## Proteome of quiescent primary mouse lung fibroblasts adapted for two weeks to 32 °C [1-200 of 1200]

Confluent, non-dividing primary mouse lung fibroblasts were cultured for two weeks at 32 °C instead of 37 °C, in the same 350 mOsm/l medium, and compared with cells kept at 37 °C. Mild hypothermia slows metabolism and induces cold-shock RNA-binding proteins. The study asked whether long-term temperature adaptation alters proteins that influence the availability of free water in the cytoplasm.

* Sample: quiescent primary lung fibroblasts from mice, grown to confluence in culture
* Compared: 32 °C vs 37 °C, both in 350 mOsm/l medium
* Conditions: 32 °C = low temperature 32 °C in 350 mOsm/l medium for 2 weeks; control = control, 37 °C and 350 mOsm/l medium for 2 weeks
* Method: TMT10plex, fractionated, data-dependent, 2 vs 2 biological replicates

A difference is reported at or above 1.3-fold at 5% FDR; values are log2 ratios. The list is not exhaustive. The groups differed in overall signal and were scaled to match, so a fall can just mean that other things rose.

Of 7082 proteins tested, 590 were higher and 610 lower in “32 °C” than in “control”.

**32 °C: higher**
* Sfrp2, Secreted frizzled-related protein 2 [+2.0, 2/2 agree]
* Itgbl1, Integrin beta-like protein 1 [+1.9, 2/2 agree]
* Cirbp, Cold-inducible RNA-binding protein [+1.9, 2/2 agree]
* Rbm3, RNA-binding protein 3 [+1.8, 2/2 agree]
* Pdlim3, PDZ and LIM domain protein 3 [+1.7, 2/2 agree]
* Thbs2, Thrombospondin-2 [+1.5, 2/2 agree]
* Slc24a3, Sodium/potassium/calcium exchanger 3 [+1.5, 2/2 agree]
* Podn, Podocan [+1.4, 2/2 agree]
* Myo1d, Unconventional myosin-Id [+1.4, 2/2 agree]
* Gsta3, Glutathione S-transferase A3 [+1.4, 2/2 agree]
* Ublcp1, Ubiquitin-like domain-containing CTD phosphatase 1 [+1.3, 2/2 agree]
* Crip1, Cysteine-rich protein 1 [+1.3, 2/2 agree]
* Glul, Glutamine synthetase [+1.3, 2/2 agree]
* Lrrn4, Leucine-rich repeat neuronal protein 4 [+1.3, 2/2 agree]
* Cpxm1, Probable carboxypeptidase X1 [+1.3, 2/2 agree]
* Cyp2d22, Cytochrome P450 [+1.2, 2/2 agree]
* Sfrp1, Secreted frizzled-related protein 1 [+1.2, 2/2 agree]
* Cd200, OX-2 membrane glycoprotein [+1.2, 2/2 agree]
* Anks3, Ankyrin repeat and SAM domain-containing protein 3 [+1.2, 2/2 agree]
* Adamts7, A disintegrin and metalloproteinase with thrombospondin motifs 7 [+1.2, 2/2 agree]
* Clca3a1/Clca2, Calcium-activated chloride channel regulator 3A-1 [+1.2, 2/2 agree]
* Pin1, Peptidyl-prolyl cis-trans isomerase NIMA-interacting 1 [+1.1, 2/2 agree]
* Bdh1, D-beta-hydroxybutyrate dehydrogenase, mitochondrial [+1.1, 2/2 agree]
* Cpd, Carboxypeptidase D [+1.1, 2/2 agree]
* Lpcat2, Lysophosphatidylcholine acyltransferase 2 [+1.1, 2/2 agree]
* Sorl1, Sortilin-related receptor [+1.1, 2/2 agree]
* Vmac, Vimentin-type intermediate filament-associated coiled-coil protein [+1.1, 2/2 agree]
* S100a1, Protein S100-A1 [+1.1, 2/2 agree]
* Msln, Mesothelin [+1.1, 2/2 agree]
* Star, Steroidogenic acute regulatory protein, mitochondrial [+1.1, 2/2 agree]
* Pdgfrl, Platelet-derived growth factor receptor-like protein [+1.1, 2/2 agree]
* S100a4, Protein S100-A4 [+1.1, 2/2 agree]
* Fxyd1, Phospholemman [+1.0, 2/2 agree]
* Cyp51a1, Lanosterol 14-alpha demethylase [+1.0, 2/2 agree]
* Bicc1, Protein bicaudal C homolog 1 [+1.0, 2/2 agree]
* Lxn, Latexin [+1.0, 2/2 agree]
* Pamr1, Inactive serine protease PAMR1 [+1.0, 2/2 agree]
* Actn3, Alpha-actinin-3 [+1.0, 2/2 agree]
* Serpinf1, Pigment epithelium-derived factor [+1.0, 2/2 agree]
* Slpi, Antileukoproteinase [+1.0, 2/2 agree]
* Acadvl, Very long-chain specific acyl-CoA dehydrogenase, mitochondrial [+1.0, 2/2 agree]
* Ppl, Periplakin [+1.0, 2/2 agree]
* Thbs1, Thrombospondin-1 [+1.0, 2/2 agree]
* Thy1, Thy-1 membrane glycoprotein [+1.0, 2/2 agree]
* Armcx1, Armadillo repeat-containing X-linked protein 1 [+1.0, 2/2 agree]
* Serpinb1a, Leukocyte elastase inhibitor A [+1.0, 2/2 agree]
* Entpd2, Ectonucleoside triphosphate diphosphohydrolase 2 [+1.0, 2/2 agree]
* Gm2a, Ganglioside GM2 activator [+1.0, 2/2 agree]
* Plxdc2, Plexin domain-containing protein 2 [+1.0, 2/2 agree]
* Mr1, Major histocompatibility complex class I-related protein 1 [+0.9, 2/2 agree]
* Sod3, Extracellular superoxide dismutase [Cu-Zn] [+0.9, 2/2 agree]
* Pxmp4, Peroxisomal membrane protein 4 [+0.9, 2/2 agree]
* Parp3, Protein mono-ADP-ribosyltransferase PARP3 [+0.9, 2/2 agree]
* Amdhd1, Probable imidazolonepropionase [+0.9, 2/2 agree]
* Acp2, Lysosomal acid phosphatase [+0.9, 2/2 agree]
* Ccs, Copper chaperone for superoxide dismutase [+0.9, 2/2 agree]
* Rgs3, Regulator of G-protein signaling 3 [+0.9, 2/2 agree]
* Akr1c14, 3-alpha-hydroxysteroid dehydrogenase type 1 [+0.9, 2/2 agree]
* Tor3a, Torsin-3A [+0.9, 2/2 agree]
* Plpp3, Phospholipid phosphatase 3 [+0.9, 2/2 agree]
* Lrrn4cl, LRRN4 C-terminal-like protein [+0.9, 2/2 agree]
* Serpine1, Plasminogen activator inhibitor 1 [+0.9, 2/2 agree]
* Acaa1a/Acaa1b, 3-ketoacyl-CoA thiolase A, peroxisomal [+0.9, 2/2 agree]
* Calm3/Calm2/Calm1, Calmodulin-3 [+0.9, 2/2 agree]
* Pitpnm2, Membrane-associated phosphatidylinositol transfer protein 2 [+0.9, 2/2 agree]
* Ube2l6, Ubiquitin/ISG15-conjugating enzyme E2 L6 [+0.9, 2/2 agree]
* Elapor2, Endosome/lysosome-associated apoptosis and autophagy regulator family member 2 [+0.9, 2/2 agree]
* Rrm1, Ribonucleoside-diphosphate reductase large subunit [+0.9, 2/2 agree]
* Eya4, Protein phosphatase EYA4 [+0.9, 2/2 agree]
* Polr1a, DNA-directed RNA polymerase I subunit RPA1 [+0.9, 2/2 agree]
* Dxo, Decapping and exoribonuclease protein [+0.9, 2/2 agree]
* Snx8, Sorting nexin-8 [+0.9, 2/2 agree]
* Snx33, Sorting nexin-33 [+0.9, 2/2 agree]
* Aldh3a1, Aldehyde dehydrogenase, dimeric NADP-preferring [+0.9, 2/2 agree]
* Hopx, Homeodomain-only protein [+0.9, 2/2 agree]
* Mrtfa, Myocardin-related transcription factor A [+0.9, 2/2 agree]
* Znf185, Zinc finger protein 185 [+0.9, 2/2 agree]
* Cox4i1, Cytochrome c oxidase subunit 4 isoform 1, mitochondrial [+0.9, 2/2 agree]
* Vps39, Vam6/Vps39-like protein [+0.9, 2/2 agree]
* Fbln5, Fibulin-5 [+0.8, 2/2 agree]
* Slc66a2, Solute carrier family 66 member 2 [+0.8, 2/2 agree]
* Cemip, Cell migration-inducing and hyaluronan-binding protein [+0.8, 2/2 agree]
* Saa3, Serum amyloid A-3 protein [+0.8, 2/2 agree]
* Bcar1, Breast cancer anti-estrogen resistance protein 1 [+0.8, 2/2 agree]
* Fads1, Acyl-CoA (8-3)-desaturase [+0.8, 2/2 agree]
* Tmx4, Thioredoxin-related transmembrane protein 4 [+0.8, 2/2 agree]
* Chchd5, Coiled-coil-helix-coiled-coil-helix domain-containing protein 5 [+0.8, 2/2 agree]
* Gstm5, Glutathione S-transferase Mu 5 [+0.8, 2/2 agree]
* Pld3, 5'-3' exonuclease PLD3 [+0.8, 2/2 agree]
* Ctsh, Pro-cathepsin H [+0.8, 2/2 agree]
* Smoc1, SPARC-related modular calcium-binding protein 1 [+0.8, 2/2 agree]
* Col5a3, Collagen type V alpha 3 chain [+0.8, 2/2 agree]
* Gstt1, Glutathione S-transferase theta-1 [+0.8, 2/2 agree]
* Copz2, Coatomer subunit zeta-2 [+0.8, 2/2 agree]
* Mpc1, Mitochondrial pyruvate carrier 1 [+0.8, 2/2 agree]
* Rabl2, Rab-like protein 2A [+0.8, 2/2 agree]
* Mcl1, Induced myeloid leukemia cell differentiation protein Mcl-1 homolog [+0.8, 2/2 agree]
* Far1, Fatty acyl-CoA reductase 1 [+0.8, 2/2 agree]
* Ccn2, CCN family member 2 [+0.8, 2/2 agree]
* Ehd2, EH domain-containing protein 2 [+0.8, 2/2 agree]

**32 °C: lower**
* Rsrp1, Arginine/serine-rich protein 1 [-2.8, 2/2 agree]
* Dop1a, Protein DOP1A [-2.6, 2/2 agree]
* Tmem151a, Transmembrane protein 151A [-2.5, 2/2 agree]
* Tnfrsf9, Tumor necrosis factor receptor superfamily member 9 [-2.3, 2/2 agree]
* Serf2, Small EDRK-rich factor 2 [-2.2, 2/2 agree]
* Fabp4, Fatty acid-binding protein, adipocyte [-1.8, 2/2 agree]
* Fgf21, Fibroblast growth factor 21 [-1.8, 2/2 agree]
* Spp1, Osteopontin [-1.7, 2/2 agree]
* Mt1, Metallothionein-1 [-1.6, 2/2 agree]
* Hspa5, Endoplasmic reticulum chaperone BiP [-1.5, 2/2 agree]
* Pdia4, Protein disulfide-isomerase A4 [-1.5, 2/2 agree]
* Cpe, Carboxypeptidase E [-1.4, 2/2 agree]
* Fgd6, FYVE, RhoGEF and PH domain-containing protein 6 [-1.4, 2/2 agree]
* Gtse1, G2 and S phase-expressed protein 1 [-1.4, 2/2 agree]
* Hsp90b1, Endoplasmin [-1.4, 2/2 agree]
* Sdf2l1, Stromal cell-derived factor 2-like protein 1 [-1.3, 2/2 agree]
* Sema3a, Semaphorin-3A [-1.3, 2/2 agree]
* Ero1b, ERO1-like protein beta [-1.3, 2/2 agree]
* Ero1a, ERO1-like protein alpha [-1.3, 2/2 agree]
* Crebzf, CREB/ATF bZIP transcription factor [-1.3, 2/2 agree]
* Ncoa4, Nuclear receptor coactivator 4 [-1.2, 2/2 agree]
* Ckap2, Cytoskeleton-associated protein 2 [-1.2, 2/2 agree]
* Adm, Pro-adrenomedullin [-1.2, 2/2 agree]
* C1s1, Complement C1s-1 subcomponent [-1.2, 2/2 agree]
* Cxcl12, Stromal cell-derived factor 1 [-1.2, 2/2 agree]
* Col18a1, Collagen alpha-1(XVIII) chain [-1.2, 2/2 agree]
* Hsph1, Heat shock protein 105 kDa [-1.2, 2/2 agree]
* Manf, Mesencephalic astrocyte-derived neurotrophic factor [-1.2, 2/2 agree]
* Mgam, Sucrase-isomaltase, intestinal [-1.2, 2/2 agree]
* Ccdc88b, Coiled-coil domain-containing protein 88B [-1.2, 2/2 agree]
* Hyou1, Hypoxia up-regulated protein 1 [-1.2, 2/2 agree]
* Sil1, Nucleotide exchange factor SIL1 [-1.1, 2/2 agree]
* Spon2, Spondin-2 [-1.1, 2/2 agree]
* Creld2, Protein disulfide isomerase Creld2 [-1.1, 2/2 agree]
* Bhmt, Betaine--homocysteine S-methyltransferase 1 [-1.1, 2/2 agree]
* LOC72520, LOC72520 protein [-1.1, 2/2 agree]
* Slc5a3, Sodium/myo-inositol cotransporter [-1.1, 2/2 agree]
* Stbd1, Starch-binding domain-containing protein 1 [-1.1, 2/2 agree]
* Ndst1, Bifunctional heparan sulfate N-deacetylase/N-sulfotransferase 1 [-1.1, 2/2 agree]
* Crabp2, Cellular retinoic acid-binding protein 2 [-1.1, 2/2 agree]
* Abca1, Phospholipid-transporting ATPase ABCA1 [-1.1, 2/2 agree]
* Gdpd2, Glycerophosphoinositol inositolphosphodiesterase GDPD2 [-1.1, 2/2 agree]
* Fabp5, Fatty acid-binding protein 5 [-1.1, 2/2 agree]
* Calr, Calreticulin [-1.1, 2/2 agree]
* Kmt2c, Histone-lysine N-methyltransferase 2C [-1.1, 2/2 agree]
* Ier3, Radiation-inducible immediate-early gene IEX-1 [-1.1, 2/2 agree]
* Ssr3, Translocon-associated protein subunit gamma [-1.1, 2/2 agree]
* Ubald2, UBA-like domain-containing protein 2 [-1.1, 2/2 agree]
* Tmbim6, Bax inhibitor 1 [-1.1, 2/2 agree]
* Ppid, Peptidyl-prolyl cis-trans isomerase D [-1.1, 2/2 agree]
* Ifnar2, Interferon alpha/beta receptor 2 [-1.0, 2/2 agree]
* Rpl35, Large ribosomal subunit protein uL29 [-1.0, 2/2 agree]
* Hspa13, Heat shock 70 kDa protein 13 [-1.0, 2/2 agree]
* Riox2, Ribosomal oxygenase 2 [-1.0, 2/2 agree]
* Pcyox1l, Prenylcysteine oxidase 1-like [-1.0, 2/2 agree]
* Serpinh1, Serpin H1 [-1.0, 2/2 agree]
* Nmes1, Normal mucosa of esophagus-specific gene 1 protein [-1.0, 2/2 agree]
* Mypop, Myb-related transcription factor, partner of profilin [-1.0, 2/2 agree]
* Bcat1, Branched-chain-amino-acid aminotransferase, cytosolic [-1.0, 2/2 agree]
* Akr1c18, Aldo-keto reductase family 1 member C18 [-1.0, 2/2 agree]
* Wnt4, Protein Wnt-4 [-1.0, 2/2 agree]
* Emsy, BRCA2-interacting transcriptional repressor EMSY [-1.0, 2/2 agree]
* Disp1, Protein dispatched homolog 1 [-1.0, 2/2 agree]
* Ivl, Involucrin [-1.0, 2/2 agree]
* Chka, Choline kinase alpha [-1.0, 2/2 agree]
* Pdgfd, Platelet-derived growth factor D [-1.0, 2/2 agree]
* Ctsl, Procathepsin L [-1.0, 2/2 agree]
* Hs3st1, Heparan sulfate glucosamine 3-O-sulfotransferase 1 [-1.0, 2/2 agree]
* H3c2/H3c1, Histone H3.2 [-0.9, 2/2 agree]
* Crispld2, Cysteine-rich secretory protein LCCL domain-containing 2 [-0.9, 2/2 agree]
* H1-1, Histone H1.1 [-0.9, 2/2 agree]
* Gda, Guanine deaminase [-0.9, 2/2 agree]
* Tmem135, Transmembrane protein 135 [-0.9, 2/2 agree]
* Fras1, Extracellular matrix organizing protein FRAS1 [-0.9, 2/2 agree]
* Selenoh, Selenoprotein H [-0.9, 2/2 agree]
* Recql5, ATP-dependent DNA helicase Q5 [-0.9, 2/2 agree]
* Dock4, Dedicator of cytokinesis protein 4 [-0.9, 2/2 agree]
* Pdia6, Protein disulfide-isomerase A6 [-0.9, 2/2 agree]
* Psat1, Phosphoserine aminotransferase [-0.9, 2/2 agree]
* Top2a, DNA topoisomerase 2-alpha [-0.9, 2/2 agree]
* Ces2e, Pyrethroid hydrolase Ces2e [-0.9, 2/2 agree]
* gag-pol, Putative gag-pol protein [-0.9, 2/2 agree]
* Cpox, Oxygen-dependent coproporphyrinogen-III oxidase, mitochondrial [-0.9, 2/2 agree]
* Maff, Transcription factor MafF [-0.9, 2/2 agree]
* D8Ertd738e, Leydig cell tumor 10 kDa protein homolog [-0.9, 2/2 agree]
* Tma7, Translation machinery-associated protein 7 [-0.9, 2/2 agree]
* Fstl3, Follistatin-related protein 3 [-0.9, 2/2 agree]
* Dzip3, E3 ubiquitin-protein ligase DZIP3 [-0.9, 2/2 agree]
* Rrs1, Ribosome biogenesis regulatory protein homolog [-0.9, 2/2 agree]
* Dnajb9, DnaJ homolog subfamily B member 9 [-0.9, 2/2 agree]
* Slit3, Slit homolog 3 protein [-0.9, 2/2 agree]
* Scpep1, Retinoid-inducible serine carboxypeptidase [-0.9, 2/2 agree]
* Wnt5a, Protein Wnt-5a [-0.9, 2/2 agree]
* Lin54, Protein lin-54 homolog [-0.9, 2/2 agree]
* Pdgfc, Platelet-derived growth factor C [-0.9, 2/2 agree]
* Rpl14, Large ribosomal subunit protein eL14 [-0.9, 2/2 agree]
* Cd1d2/Cd1d1, Antigen-presenting glycoprotein CD1d2 [-0.8, 2/2 agree]
* Mapk8ip3, C-Jun-amino-terminal kinase-interacting protein 3 [-0.8, 2/2 agree]
* Stmn1, Stathmin [-0.8, 2/2 agree]
* Angptl4, Angiopoietin-related protein 4 [-0.8, 2/2 agree]

The cold-inducible RNA-binding proteins CIRBP and RBM3 are among the largest increases, as expected under chronic mild hypothermia. ER chaperones and folding enzymes are lower, including BiP (HSPA5), endoplasmin, PDIA4, ERO1A, ERO1B, SDF2L1 and MANF, as is the heat-shock protein HSPH1. Secreted Wnt modulators SFRP1 and SFRP2 rise.